## NIFK, Nucleolar protein interacting with the FHA domain of MKI67, Chlorocebus sabaeus

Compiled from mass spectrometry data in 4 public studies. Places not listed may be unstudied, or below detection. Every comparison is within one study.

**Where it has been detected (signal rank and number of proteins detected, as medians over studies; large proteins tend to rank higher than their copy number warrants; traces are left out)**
COS-7 cells; no. 1400 of 7900 (1 study)
Vero E6 cells; no. 1300 of 5100 (2 studies, 1200 to 1300)
Vero E6 cells (Chlorocebus sabaeus with Severe acute respiratory syndrome coronavirus 2); no. 1400 of 4400 (3 studies, 680 to 1900)